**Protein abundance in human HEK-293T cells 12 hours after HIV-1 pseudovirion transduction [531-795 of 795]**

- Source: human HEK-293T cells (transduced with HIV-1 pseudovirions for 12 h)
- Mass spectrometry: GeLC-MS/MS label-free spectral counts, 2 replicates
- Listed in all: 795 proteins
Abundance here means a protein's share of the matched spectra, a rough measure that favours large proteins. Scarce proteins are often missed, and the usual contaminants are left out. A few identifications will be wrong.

| rank | gene | protein | amount (ppm) | detected in |
| --- | --- | --- | --- | --- |
| 531 | PSMB6 | Proteasome subunit beta type-6 | 320 | 2/2 |
| 532 | TPM3 | Tropomyosin alpha-3 chain | 320 | 2/2 |
| 533 | BCLAF1 | Bcl-2-associated transcription factor 1 | 320 | 2/2 |
| 534 | IMMT | MICOS complex subunit MIC60 | 320 | 2/2 |
| 535 | MAPK1 | Mitogen-activated protein kinase 1 | 320 | 2/2 |
| 536 | PGP | Glycerol-3-phosphate phosphatase | 320 | 2/2 |
| 537 | LUC7L3 | Luc7-like protein 3 | 320 | 2/2 |
| 538 | ADSL | Adenylosuccinate lyase | 320 | 2/2 |
| 539 | SMARCA5 | SWI/SNF-related matrix-associated actin-dependent regulator of chromatin subfamily A member 5 | 320 | 2/2 |
| 540 | RRP12 | RRP12-like protein | 320 | 2/2 |
| 541 | GTPBP4 | Nucleolar GTP-binding protein 1 | 320 | 2/2 |
| 542 | PITPNB | Phosphatidylinositol transfer protein beta isoform | 320 | 2/2 |
| 543 | PRPF3 | U4/U6 small nuclear ribonucleoprotein Prp3 | 320 | 2/2 |
| 544 | AKR7A2 | Aflatoxin B1 aldehyde reductase member 2 | 310 | 2/2 |
| 545 | SEPTIN9 | Septin-9 | 310 | 2/2 |
| 546 | DCTN2 | Dynactin subunit 2 | 310 | 2/2 |
| 547 | DPYSL3 | Dihydropyrimidinase-related protein 3 | 310 | 2/2 |
| 548 | RDX | Radixin | 310 | 2/2 |
| 549 | HSPB1 | Heat shock protein beta-1 | 310 | 2/2 |
| 550 | SYMPK | Symplekin | 310 | 2/2 |
| 551 | AMPD2 | AMP deaminase 2 | 310 | 2/2 |
| 552 | RPS2 | Small ribosomal subunit protein uS5 | 310 | 2/2 |
| 553 | COX4I1 | Cytochrome c oxidase subunit 4 isoform 1, mitochondrial | 310 | 2/2 |
| 554 | TIMM50 | Mitochondrial import inner membrane translocase subunit TIM50 | 310 | 2/2 |
| 555 | RPL22 | Large ribosomal subunit protein eL22 | 300 | 2/2 |
| 556 | KRT8 | Keratin, type II cytoskeletal 8 | 300 | 2/2 |
| 557 | UBE2N | Ubiquitin-conjugating enzyme E2 N | 300 | 2/2 |
| 558 | EPB41L2 | Band 4.1-like protein 2 | 300 | 2/2 |
| 559 | STUB1 | E3 ubiquitin-protein ligase CHIP | 300 | 2/2 |
| 560 | SRPRB | Signal recognition particle receptor subunit beta | 290 | 2/2 |
| 561 | ATP6V1A | V-type proton ATPase catalytic subunit A | 290 | 2/2 |
| 562 | ETFB | Electron transfer flavoprotein subunit beta | 290 | 2/2 |
| 563 | RRP9 | U3 small nucleolar RNA-interacting protein 2 | 290 | 2/2 |
| 564 | ATP5PO | ATP synthase peripheral stalk subunit OSCP, mitochondrial | 290 | 1/2 |
| 565 | PSPC1 | Paraspeckle component 1 | 290 | 2/2 |
| 566 | TNPO1 | Transportin-1 | 290 | 2/2 |
| 567 | XPO1 | Exportin-1 | 290 | 2/2 |
| 568 | ACTN1 | Alpha-actinin-1 | 290 | 2/2 |
| 569 | RBM10 | RNA-binding protein 10 | 290 | 2/2 |
| 570 | HIGD1A | HIG1 domain family member 1A, mitochondrial | 290 | 2/2 |
| 571 | RPS15A | Small ribosomal subunit protein uS8 | 280 | 2/2 |
| 572 | GRPEL1 | GrpE protein homolog 1, mitochondrial | 280 | 2/2 |
| 573 | DCTN1 | Dynactin subunit 1 | 280 | 2/2 |
| 574 | PRKAR2A | cAMP-dependent protein kinase type II-alpha regulatory subunit | 280 | 2/2 |
| 575 | EIF3D | Eukaryotic translation initiation factor 3 subunit D | 280 | 2/2 |
| 576 | POLR2A | DNA-directed RNA polymerase II subunit RPB1 | 280 | 2/2 |
| 577 | IDH3A | Isocitrate dehydrogenase [NAD] subunit alpha, mitochondrial | 280 | 2/2 |
| 578 | RPL13A | Large ribosomal subunit protein uL13 | 280 | 2/2 |
| 579 | ACAT1 | Acetyl-CoA acetyltransferase, mitochondrial | 280 | 2/2 |
| 580 | UPF1 | Regulator of nonsense transcripts 1 | 270 | 2/2 |
| 581 | NACA | Nascent polypeptide-associated complex subunit alpha, muscle-specific form | 270 | 2/2 |
| 582 | DNAJB1 | DnaJ homolog subfamily B member 1 | 270 | 2/2 |
| 583 | ZNRD2 | Protein ZNRD2 | 270 | 2/2 |
| 584 | RBM25 | RNA-binding protein 25 | 270 | 2/2 |
| 585 | U2SURP | U2 snRNP-associated SURP motif-containing protein | 270 | 2/2 |
| 586 | GLUD1 | Glutamate dehydrogenase 1, mitochondrial | 270 | 2/2 |
| 587 | DLAT | Dihydrolipoyllysine-residue acetyltransferase component of pyruvate dehydrogenase complex, mitochondrial | 270 | 2/2 |
| 588 | EIF4H | Eukaryotic translation initiation factor 4H | 270 | 2/2 |
| 589 | BOLA2 | BolA-like protein 2 | 270 | 2/2 |
| 590 | MAT2B | Methionine adenosyltransferase 2 subunit beta | 270 | 2/2 |
| 591 | CIRBP | Cold-inducible RNA-binding protein | 270 | 2/2 |
| 592 | PPA1 | Inorganic pyrophosphatase | 270 | 2/2 |
| 593 | BCAP31 | B-cell receptor-associated protein 31 | 270 | 1/2 |
| 594 | HNRNPF | Heterogeneous nuclear ribonucleoprotein F | 260 | 2/2 |
| 595 | RPL10 | Large ribosomal subunit protein uL16 | 260 | 2/2 |
| 596 | GATAD2A | Transcriptional repressor p66-alpha | 260 | 2/2 |
| 597 | VAPB | Vesicle-associated membrane protein-associated protein B/C | 260 | 2/2 |
| 598 | LRPPRC | Leucine-rich PPR motif-containing protein, mitochondrial | 260 | 2/2 |
| 599 | CHORDC1 | Cysteine and histidine-rich domain-containing protein 1 | 260 | 2/2 |
| 600 | PCMT1 | Protein-L-isoaspartate(D-aspartate) O-methyltransferase | 260 | 2/2 |
| 601 | COLGALT1 | Procollagen galactosyltransferase 1 | 260 | 2/2 |
| 602 | MCMBP | Mini-chromosome maintenance complex-binding protein | 260 | 2/2 |
| 603 | TP53BP1 | TP53-binding protein 1 | 260 | 2/2 |
| 604 | SLC7A5 | Large neutral amino acids transporter small subunit 1 | 260 | 2/2 |
| 605 | CTNNB1 | Catenin beta-1 | 260 | 2/2 |
| 606 | BRIX1 | Ribosome biogenesis protein BRX1 homolog | 260 | 2/2 |
| 607 | PRPF40A | Pre-mRNA-processing factor 40 homolog A | 260 | 2/2 |
| 608 | RBM26 | RNA-binding protein 26 | 260 | 2/2 |
| 609 | FUBP3 | Far upstream element-binding protein 3 | 260 | 2/2 |
| 610 | CAT | Catalase | 250 | 2/2 |
| 611 | TPX2 | Targeting protein for Xklp2 | 250 | 2/2 |
| 612 | SNX2 | Sorting nexin-2 | 250 | 2/2 |
| 613 | NHP2 | H/ACA ribonucleoprotein complex subunit 2 | 250 | 2/2 |
| 614 | RPLP0 | Large ribosomal subunit protein uL10 | 250 | 2/2 |
| 615 | CPS1 | Carbamoyl-phosphate synthase [ammonia], mitochondrial | 240 | 1/2 |
| 616 | NUP188 | Nucleoporin NUP188 | 240 | 2/2 |
| 617 | GADD45GIP1 | Large ribosomal subunit protein mL64 | 240 | 2/2 |
| 618 | RPL18A | Large ribosomal subunit protein eL20 | 240 | 2/2 |
| 619 | MARS1 | Methionine--tRNA ligase, cytoplasmic | 240 | 2/2 |
| 620 | GNB1 | Guanine nucleotide-binding protein G(I)/G(S)/G(T) subunit beta-1 | 240 | 2/2 |
| 621 | RRP1B | Ribosomal RNA processing protein 1 homolog B | 240 | 2/2 |
| 622 | IK | Protein Red | 240 | 2/2 |
| 623 | RBM42 | RNA-binding protein 42 | 240 | 1/2 |
| 624 | SUMF2 | Inactive C-alpha-formylglycine-generating enzyme 2 | 240 | 1/2 |
| 625 | DDX23 | Probable ATP-dependent RNA helicase DDX23 | 240 | 2/2 |
| 626 | DPP3 | Dipeptidyl peptidase 3 | 240 | 2/2 |
| 627 | PPP5C | Serine/threonine-protein phosphatase 5 | 240 | 2/2 |
| 628 | SMC2 | Structural maintenance of chromosomes protein 2 | 240 | 2/2 |
| 629 | ADO | 2-aminoethanethiol dioxygenase | 230 | 2/2 |
| 630 | CDC42 | Cell division control protein 42 homolog | 230 | 2/2 |
| 631 | ZNF598 | E3 ubiquitin-protein ligase ZNF598 | 230 | 2/2 |
| 632 | SRRM1 | Serine/arginine repetitive matrix protein 1 | 230 | 2/2 |
| 633 | SMARCA4 | SWI/SNF-related matrix-associated actin-dependent regulator of chromatin subfamily A member 4 | 230 | 2/2 |
| 634 | TCEA1 | Transcription elongation factor A protein 1 | 230 | 2/2 |
| 635 | RPL9 | Large ribosomal subunit protein uL6 | 230 | 2/2 |
| 636 | PES1 | Pescadillo homolog | 230 | 2/2 |
| 637 | DSTN | Destrin | 230 | 2/2 |
| 638 | UHRF1 | E3 ubiquitin-protein ligase UHRF1 | 220 | 2/2 |
| 639 | TP53BP2 | Apoptosis-stimulating of p53 protein 2 | 220 | 2/2 |
| 640 | MACROH2A1 | Core histone macro-H2A.1 | 220 | 2/2 |
| 641 | NIFK | MKI67 FHA domain-interacting nucleolar phosphoprotein | 220 | 2/2 |
| 642 | GNL1 | Guanine nucleotide-binding protein-like 1 | 220 | 1/2 |
| 643 | CKAP4 | Cytoskeleton-associated protein 4 | 220 | 1/2 |
| 644 | CCDC47 | PAT complex subunit CCDC47 | 220 | 1/2 |
| 645 | LETM1 | Mitochondrial proton/calcium exchanger protein | 210 | 2/2 |
| 646 | NKRF | NF-kappa-B-repressing factor | 210 | 2/2 |
| 647 | VBP1 | Prefoldin subunit 3 | 210 | 2/2 |
| 648 | PSMA6 | Proteasome subunit alpha type-6 | 210 | 2/2 |
| 649 | GTF2F1 | General transcription factor IIF subunit 1 | 210 | 2/2 |
| 650 | GLO1 | Lactoylglutathione lyase | 210 | 2/2 |
| 651 | EFTUD2 | 116 kDa U5 small nuclear ribonucleoprotein component | 210 | 2/2 |
| 652 | WDR77 | Methylosome protein WDR77 | 210 | 2/2 |
| 653 | FAF2 | FAS-associated factor 2 | 210 | 2/2 |
| 654 | SEPTIN7 | Septin-7 | 210 | 2/2 |
| 655 | GOLIM4 | Golgi integral membrane protein 4 | 210 | 2/2 |
| 656 | RAVER1 | Ribonucleoprotein PTB-binding 1 | 210 | 2/2 |
| 657 | ATP6V1G1 | V-type proton ATPase subunit G 1 | 210 | 2/2 |
| 658 | ANXA2 | Annexin A2 | 210 | 2/2 |
| 659 | EIF3G | Eukaryotic translation initiation factor 3 subunit G | 210 | 2/2 |
| 660 | TBC1D4 | TBC1 domain family member 4 | 210 | 2/2 |
| 661 | PRDX4 | Peroxiredoxin-4 | 200 | 2/2 |
| 662 | SEC13 | Protein SEC13 homolog | 200 | 2/2 |
| 663 | AIFM1 | Apoptosis-inducing factor 1, mitochondrial | 200 | 2/2 |
| 664 | GSPT2 | Eukaryotic peptide chain release factor GTP-binding subunit ERF3B | 200 | 2/2 |
| 665 | DBN1 | Drebrin | 200 | 2/2 |
| 666 | API5 | Apoptosis inhibitor 5 | 200 | 2/2 |
| 667 | AFDN | Afadin | 200 | 2/2 |
| 668 | ACAT2 | Acetyl-CoA acetyltransferase, cytosolic | 200 | 2/2 |
| 669 | MAT2A | S-adenosylmethionine synthase isoform type-2 | 200 | 2/2 |
| 670 | TXNDC5 | Thioredoxin domain-containing protein 5 | 200 | 2/2 |
| 671 | EIF3I | Eukaryotic translation initiation factor 3 subunit I | 200 | 1/2 |
| 672 | CD2BP2 | CD2 antigen cytoplasmic tail-binding protein 2 | 200 | 1/2 |
| 673 | HSD17B10 | 3-hydroxyacyl-CoA dehydrogenase type-2 | 190 | 2/2 |
| 674 | SERBP1 | Plasminogen activator inhibitor 1 RNA-binding protein | 190 | 2/2 |
| 675 | ANKHD1 | Ankyrin repeat and KH domain-containing protein 1 | 190 | 2/2 |
| 676 | PPP2CA | Serine/threonine-protein phosphatase 2A catalytic subunit alpha isoform | 180 | 2/2 |
| 677 | ZNF207 | BUB3-interacting and GLEBS motif-containing protein ZNF207 | 180 | 2/2 |
| 678 | BSG | Basigin | 180 | 2/2 |
| 679 | GSR | Glutathione reductase, mitochondrial | 180 | 2/2 |
| 680 | RNF181 | E3 ubiquitin-protein ligase RNF181 | 180 | 2/2 |
| 681 | RPL30 | Large ribosomal subunit protein eL30 | 180 | 2/2 |
| 682 | PSMA7 | Proteasome subunit alpha type-7 | 180 | 2/2 |
| 683 | CCAR2 | Cell cycle and apoptosis regulator protein 2 | 180 | 2/2 |
| 684 | CLUH | Clustered mitochondria protein homolog | 180 | 2/2 |
| 685 | PELP1 | Proline-, glutamic acid- and leucine-rich protein 1 | 180 | 2/2 |
| 686 | UBAP2 | Ubiquitin-associated protein 2 | 180 | 2/2 |
| 687 | WTAP | Pre-mRNA-splicing regulator WTAP | 180 | 2/2 |
| 688 | AP3D1 | AP-3 complex subunit delta-1 | 170 | 2/2 |
| 689 | TMEM109 | Voltage-gated monoatomic cation channel TMEM109 | 170 | 2/2 |
| 690 | HAX1 | HCLS1-associated protein X-1 | 170 | 2/2 |
| 691 | PFDN2 | Prefoldin subunit 2 | 170 | 2/2 |
| 692 | EEF1E1 | Eukaryotic translation elongation factor 1 epsilon-1 | 170 | 2/2 |
| 693 | PHB2 | Prohibitin-2 | 170 | 2/2 |
| 694 | PPP1CA | Serine/threonine-protein phosphatase PP1-alpha catalytic subunit | 170 | 2/2 |
| 695 | MRI1 | Methylthioribose-1-phosphate isomerase | 170 | 1/2 |
| 696 | AARS2 | Alanine--tRNA ligase, mitochondrial | 170 | 1/2 |
| 697 | FBL | rRNA 2'-O-methyltransferase fibrillarin | 170 | 1/2 |
| 698 | NOP53 | Ribosome biogenesis protein NOP53 | 170 | 1/2 |
| 699 | SCRIB | Protein scribble homolog | 160 | 2/2 |
| 700 | ALDH9A1 | 4-trimethylaminobutyraldehyde dehydrogenase | 160 | 2/2 |
| 701 | RPS23 | Small ribosomal subunit protein uS12 | 160 | 2/2 |
| 702 | SYNCRIP | Heterogeneous nuclear ribonucleoprotein Q | 160 | 2/2 |
| 703 | MSH6 | DNA mismatch repair protein Msh6 | 160 | 2/2 |
| 704 | CBR1 | Carbonyl reductase [NADPH] 1 | 160 | 2/2 |
| 705 | HSPH1 | Heat shock protein 105 kDa | 160 | 2/2 |
| 706 | POLR1E | DNA-directed RNA polymerase I subunit RPA49 | 160 | 2/2 |
| 707 | FLII | Protein flightless-1 homolog | 160 | 2/2 |
| 708 | ADSS2 | Adenylosuccinate synthetase isozyme 2 | 160 | 2/2 |
| 709 | ATP6V1B2 | V-type proton ATPase subunit B, brain isoform | 160 | 2/2 |
| 710 | ACP1 | Low molecular weight phosphotyrosine protein phosphatase | 160 | 2/2 |
| 711 | EEA1 | Early endosome antigen 1 | 160 | 2/2 |
| 712 | UNC45A | Protein unc-45 homolog A | 150 | 1/2 |
| 713 | RHBDF2 | Inactive rhomboid protein 2 | 150 | 2/2 |
| 714 | PYCR3 | Pyrroline-5-carboxylate reductase 3 | 150 | 2/2 |
| 715 | UTP14A | U3 small nucleolar RNA-associated protein 14 homolog A | 150 | 2/2 |
| 716 | EIF3E | Eukaryotic translation initiation factor 3 subunit E | 150 | 2/2 |
| 717 | RBM28 | RNA-binding protein 28 | 150 | 2/2 |
| 718 | TXLNA | Alpha-taxilin | 150 | 2/2 |
| 719 | ZCCHC8 | Zinc finger CCHC domain-containing protein 8 | 150 | 1/2 |
| 720 | ROCK1 | Rho-associated protein kinase 1 | 150 | 1/2 |
| 721 | DENR | Density-regulated protein | 150 | 1/2 |
| 722 | ZC3H18 | Zinc finger CCCH domain-containing protein 18 | 150 | 1/2 |
| 723 | STRN | Striatin | 150 | 1/2 |
| 724 | DLST | Dihydrolipoyllysine-residue succinyltransferase component of 2-oxoglutarate dehydrogenase complex, mitochondrial | 150 | 1/2 |
| 725 | GRSF1 | G-rich sequence factor 1 | 150 | 1/2 |
| 726 | NEFM | Neurofilament medium polypeptide | 150 | 1/2 |
| 727 | RNF114 | E3 ubiquitin-protein ligase RNF114 | 150 | 1/2 |
| 728 | IGF2BP3 | Insulin-like growth factor 2 mRNA-binding protein 3 | 150 | 1/2 |
| 729 | CHCHD3 | MICOS complex subunit MIC19 | 150 | 1/2 |
| 730 | SON | Protein SON | 150 | 1/2 |
| 731 | SRM | Spermidine synthase | 140 | 2/2 |
| 732 | ARPC3 | Actin-related protein 2/3 complex subunit 3 | 140 | 2/2 |
| 733 | PIN1 | Peptidyl-prolyl cis-trans isomerase NIMA-interacting 1 | 140 | 2/2 |
| 734 | CCAR1 | Cell division cycle and apoptosis regulator protein 1 | 130 | 2/2 |
| 735 | MRPL45 | Large ribosomal subunit protein mL45 | 130 | 2/2 |
| 736 | RPL37 | Large ribosomal subunit protein eL37 | 130 | 2/2 |
| 737 | PNN | Pinin | 130 | 2/2 |
| 738 | GIPC1 | PDZ domain-containing protein GIPC1 | 130 | 2/2 |
| 739 | AGK | Acylglycerol kinase, mitochondrial | 130 | 2/2 |
| 740 | RRP15 | RRP15-like protein | 130 | 2/2 |
| 741 | DNAJC8 | DnaJ homolog subfamily C member 8 | 130 | 2/2 |
| 742 | SDHA | Succinate dehydrogenase [ubiquinone] flavoprotein subunit, mitochondrial | 130 | 2/2 |
| 743 | HEATR3 | HEAT repeat-containing protein 3 | 130 | 2/2 |
| 744 | RPL35A | Large ribosomal subunit protein eL33 | 120 | 1/2 |
| 745 | HSPE1 | 10 kDa heat shock protein, mitochondrial | 120 | 1/2 |
| 746 | UBAP2L | Ubiquitin-associated protein 2-like | 120 | 1/2 |
| 747 | DRG1 | Developmentally-regulated GTP-binding protein 1 | 120 | 1/2 |
| 748 | PYCR1 | Pyrroline-5-carboxylate reductase 1, mitochondrial | 120 | 1/2 |
| 749 | PRDM2 | PR domain zinc finger protein 2 | 120 | 1/2 |
| 750 | CNBP | CCHC-type zinc finger nucleic acid binding protein | 120 | 1/2 |
| 751 | IPO7 | Importin-7 | 120 | 2/2 |
| 752 | PDCD5 | Programmed cell death protein 5 | 120 | 2/2 |
| 753 | EXOSC10 | Exosome complex component 10 | 120 | 2/2 |
| 754 | UBA5 | Ubiquitin-like modifier-activating enzyme 5 | 120 | 2/2 |
| 755 | ACACA | Acetyl-CoA carboxylase 1 | 120 | 2/2 |
| 756 | PRDX3 | Thioredoxin-dependent peroxide reductase, mitochondrial | 110 | 2/2 |
| 757 | SCRN1 | Secernin-1 | 110 | 2/2 |
| 758 | ASH1L | Histone-lysine N-methyltransferase ASH1L | 110 | 2/2 |
| 759 | ZC3H15 | Zinc finger CCCH domain-containing protein 15 | 110 | 2/2 |
| 760 | ZRANB2 | Zinc finger Ran-binding domain-containing protein 2 | 100 | 2/2 |
| 761 | ITPA | Inosine triphosphate pyrophosphatase | 100 | 2/2 |
| 762 | NDUFAF2 | NADH dehydrogenase [ubiquinone] 1 alpha subcomplex assembly factor 2 | 100 | 2/2 |
| 763 | DDX19A | ATP-dependent RNA helicase DDX19A | 100 | 2/2 |
| 764 | CS | Citrate synthase, mitochondrial | 100 | 2/2 |
| 765 | PAFAH1B3 | Platelet-activating factor acetylhydrolase IB subunit alpha1 | 100 | 2/2 |
| 766 | FAT4 | Protocadherin Fat 4 | 98 | 1/2 |
| 767 | SF3A2 | Splicing factor 3A subunit 2 | 98 | 1/2 |
| 768 | ZYX | Zyxin | 98 | 1/2 |
| 769 | RBM27 | RNA-binding protein 27 | 98 | 1/2 |
| 770 | ECHS1 | Enoyl-CoA hydratase, mitochondrial | 98 | 1/2 |
| 771 | RBM12 | RNA-binding protein 12 | 98 | 1/2 |
| 772 | DDX42 | ATP-dependent RNA helicase DDX42 | 98 | 1/2 |
| 773 | ANXA1 | Annexin A1 | 92 | 1/2 |
| 774 | ETFA | Electron transfer flavoprotein subunit alpha, mitochondrial | 86 | 2/2 |
| 775 | PSAT1 | Phosphoserine aminotransferase | 86 | 2/2 |
| 776 | ARPC4 | Actin-related protein 2/3 complex subunit 4 | 86 | 2/2 |
| 777 | GMPS | GMP synthase [glutamine-hydrolyzing] | 86 | 2/2 |
| 778 | COA3 | Cytochrome c oxidase assembly factor 3 homolog, mitochondrial | 79 | 2/2 |
| 779 | VPS35 | Vacuolar protein sorting-associated protein 35 | 79 | 2/2 |
| 780 | PSMA2 | Proteasome subunit alpha type-2 | 79 | 2/2 |
| 781 | CSTF2T | Cleavage stimulation factor subunit 2 tau variant | 79 | 2/2 |
| 782 | EIF6 | Eukaryotic translation initiation factor 6 | 79 | 2/2 |
| 783 | MAP4 | Microtubule-associated protein 4 | 79 | 2/2 |
| 784 | CFL2 | Cofilin-2 | 79 | 2/2 |
| 785 | NOP2 | 28S rRNA (cytosine(4447)-C(5))-methyltransferase | 79 | 2/2 |
| 786 | GLOD4 | Glyoxalase domain-containing protein 4 | 79 | 2/2 |
| 787 | RPL27 | Large ribosomal subunit protein eL27 | 79 | 2/2 |
| 788 | COX5B | Cytochrome c oxidase subunit 5B, mitochondrial | 73 | 1/2 |
| 789 | PYCR2 | Pyrroline-5-carboxylate reductase 2 | 73 | 1/2 |
| 790 | UBE2S | Ubiquitin-conjugating enzyme E2 S | 73 | 1/2 |
| 791 | RIF1 | Telomere-associated protein RIF1 | 73 | 1/2 |
| 792 | CDC5L | Cell division cycle 5-like protein | 73 | 1/2 |
| 793 | PPIB | Peptidyl-prolyl cis-trans isomerase B | 73 | 1/2 |
| 794 | EIF4G2 | Eukaryotic translation initiation factor 4 gamma 2 | 73 | 1/2 |
| 795 | ARID1A | AT-rich interactive domain-containing protein 1A | 73 | 1/2 |